ftsE – Cell division ATP-binding protein FtsE, Escherichia coli [P0A9R7]

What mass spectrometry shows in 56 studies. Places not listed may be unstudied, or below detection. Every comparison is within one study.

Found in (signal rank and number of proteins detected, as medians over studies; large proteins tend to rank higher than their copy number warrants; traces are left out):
- cultured cells (Escherichia coli with Escherichia virus T7) — rank 910 of 2700 (1 study)
- cultured cells (Escherichia coli with Eggerthella lenta) — rank 650 of 1300 (1 study)
- cultured cells (Escherichia coli with Escherichia phage hildybeyeler) — rank 1000 of 2400 (1 study)
- cultured cells — rank 920 of 1900 (46 studies, middle half 790 to 1100)
- cultured cells (Escherichia coli with Piromyces finnis) — rank 900 of 1600 (1 study)
- biofilm — rank 1000 of 2100 (2 studies, 1000 to 1100)

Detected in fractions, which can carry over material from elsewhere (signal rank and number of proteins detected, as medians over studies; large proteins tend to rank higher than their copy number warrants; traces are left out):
- cultured cells, membrane vesicles, gradient fraction 6 — rank 240 of 2000 (1 study)
- cultured cells, soluble high molecular weight fraction — rank 240 of 1800 (1 study)
- cultured cells, membrane vesicles, gradient fraction 5 — rank 260 of 2000 (1 study)
- cultured cells, membrane vesicles, gradient fraction 4 — rank 290 of 2000 (1 study)
- cultured cells, membrane vesicles, gradient fraction 7 — rank 290 of 2000 (1 study)
- cultured cells, membranes — rank 300 of 1600 (2 studies, 280 to 310)
- cultured cells, membrane vesicles, gradient fraction 11 — rank 340 of 1900 (1 study)
- cultured cells, membrane vesicles, gradient fraction 8 — rank 360 of 2000 (1 study)
- cultured cells, membrane vesicles — rank 320 of 1500 (1 study)
- cultured cells, membrane vesicles, gradient fraction 3 — rank 340 of 1600 (1 study)
- cultured cells, insoluble fraction — rank 400 of 2100 (1 study)
- cultured cells, protein aggregates — rank 660 of 2400 (1 study)

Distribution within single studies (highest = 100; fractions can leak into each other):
- fractions of cultured cells: membrane vesicles, gradient fraction 5 100, membrane vesicles, gradient fraction 4 99, membrane vesicles, gradient fraction 6 96, membrane vesicles, gradient fraction 7 86, down to membrane vesicles, gradient fraction 2 57
- fractions of cultured cells: Tris/SDS-soluble fraction 100, Tris/Triton X-100-soluble fraction 53

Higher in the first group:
- Resc4 expression vs natural metC expression — soluble fraction of E. coli delta metC cells grown in minimal medium to stationary phase — 1.5x (n=3)

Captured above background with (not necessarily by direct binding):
- SecY-SPA pull-down vs control pull-down — anti-FLAG pull-downs of peptidisc-reconstituted membrane proteome from Escherichia coli K-12 cells — 2.4x (n=3)

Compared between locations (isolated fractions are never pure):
- Tris/Triton X-100-soluble fraction vs Tris-soluble fraction — Escherichia coli K-12 MG1655 cells grown in LB to early stationary phase — quantified only in Triton-soluble (n=3)
- Tris/SDS-soluble fraction vs Tris-soluble fraction — Escherichia coli K-12 MG1655 cells grown in LB to early stationary phase — quantified only in SDS-soluble (n=3)